== rimP – Ribosome maturation factor RimP, Escherichia coli ==

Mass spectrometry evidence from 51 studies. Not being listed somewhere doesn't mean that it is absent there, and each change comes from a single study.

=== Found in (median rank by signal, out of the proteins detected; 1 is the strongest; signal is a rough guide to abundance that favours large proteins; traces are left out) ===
cultured cells (Escherichia coli with Escherichia virus T7) [no. 410 of 2700 (1 study)]
cultured cells (Escherichia coli with Escherichia phage hildybeyeler) [no. 630 of 2400 (1 study)]
cultured cells (Escherichia coli with Piromyces finnis) [no. 530 of 1600 (1 study)]
biofilm [no. 670 of 2100 (2 studies, 510 to 830)]
cultured cells [no. 730 of 1800 (43 studies, middle half 620 to 1100)]

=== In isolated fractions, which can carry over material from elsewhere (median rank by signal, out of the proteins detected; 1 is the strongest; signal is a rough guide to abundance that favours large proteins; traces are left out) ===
cultured cells, insoluble fraction [no. 440 of 2100 (1 study)]

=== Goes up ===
editing-deficient IleRS vs wild-type IleRS, both with clpB deletion and valine added, in Escherichia coli K-12 cells: 1.6x (n=4)
periplasmic hGH production (DsbA signal peptide) vs empty vector, in Escherichia coli W3110 Δrha cells carrying a rhamnose-inducible expression vector, grown in LB: 2.4x (n=3)
periplasmic hGH production (OmpA signal peptide) vs empty vector, in Escherichia coli W3110 Δrha cells carrying a rhamnose-inducible expression vector, grown in LB: 3.1x (n=3)
periplasmic hGH production (PhoA signal peptide) vs empty vector, in Escherichia coli W3110 Δrha cells carrying a rhamnose-inducible expression vector, grown in LB: 6.2x (n=3)
fur ryhB double deletion vs wild type, anaerobic growth, in Escherichia coli K-12 MG1655 cells grown in MOPS glucose minimal medium: 3.5x (n=3)
aerobic vs anaerobic growth, wild type, in Escherichia coli K-12 MG1655 cells grown in MOPS glucose minimal medium: 4.5x (n=3)
rpoB H526Y mutant vs wild type, in Escherichia coli MG1655 cultures grown to mid-log phase: 1.9x (n=3)
5x rnpA49 amplification vs rnpA49 parent, both at 30 C, in Escherichia coli K-12 MG1655 cultures: 1.6x (n=2)
evolved K4Me1 vs K4e parental strain, in engineered formatotrophic Escherichia coli K4 strains: 2.2x (n=3)
evolved K4Me2 vs K4e parental strain, in engineered formatotrophic Escherichia coli K4 strains: 2.4x (n=3)

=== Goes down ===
early stationary phase vs exponential phase, in Escherichia coli K-12 DH5α cells grown in M9LB medium: 1.3x (n=3)
exponential phase vs lag phase, in OOPS interphase (protein-RNA adducts) from UV-cross-linked Escherichia coli K-12 DH5α cells grown in M9LB medium: 1.3x (n=3)
early stationary phase vs exponential phase, in OOPS interphase (protein-RNA adducts) from UV-cross-linked Escherichia coli K-12 DH5α cells grown in M9LB medium: 1.3x (n=3)
5x rnpA49 amplification vs rnpA49 parent, both at 40 C, in Escherichia coli K-12 MG1655 cultures: 2.4x (n=2)
stationary phase (22 h) vs exponential phase (3 h), in Escherichia coli BLR(DE3) cells grown in Luria Bertani broth: 6.1x (n=5)
tolC ybjP double deletion vs wild type, exponential phase, in Escherichia coli BW25113 cells grown in Mueller Hinton broth, exponential phase: 1.5x (n=3)
Resc4 expression vs natural metC expression, in soluble fraction of E. coli delta metC cells grown in minimal medium to stationary phase: 2x (n=3)

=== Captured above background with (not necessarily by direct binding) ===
Resc4 pull-down vs column without bait, in soluble lysate of Escherichia coli on Ni-NTA columns: 7.4x (n=2)